LOC100813636 Ferredoxin, Glycine max

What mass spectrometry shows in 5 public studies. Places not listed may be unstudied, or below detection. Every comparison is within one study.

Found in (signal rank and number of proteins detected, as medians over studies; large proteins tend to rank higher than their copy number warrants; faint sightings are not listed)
leaf [no. 120 of 1800 (4 studies, 97 to 310)]
leaf (Glycine max with Tetranychus urticae) [no. 120 of 840 (1 study)]
root [no. 2000 of 5500 (1 study)]

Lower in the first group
low phosphate vs high phosphate, in first trifoliate leaves of soybean (Williams 82) seedlings grown hydroponically: 1.5-fold (n=3)